**BT_2497 – Membrane fusion efflux protein, Bacteroides thetaiotaomicron [Q8A4V0]**

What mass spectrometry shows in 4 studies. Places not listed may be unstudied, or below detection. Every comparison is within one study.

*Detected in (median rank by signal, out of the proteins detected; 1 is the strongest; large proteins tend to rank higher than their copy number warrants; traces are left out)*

* cultured cells — rank 760 of 2000 (3 studies, 530 to 1100)
* cultured cells (Bacteroides thetaiotaomicron with Agathobacter rectalis) — rank 1000 of 2000 (1 study)

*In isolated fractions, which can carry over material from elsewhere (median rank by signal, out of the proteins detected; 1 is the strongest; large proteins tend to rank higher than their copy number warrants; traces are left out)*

* cultured cells, membranes — rank 320 of 3200 (1 study)

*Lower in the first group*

* co-culture with Agathobacter rectalis vs mono-culture — Bacteroides thetaiotaomicron grown anaerobically in mGAM medium — 1.5× (n=4)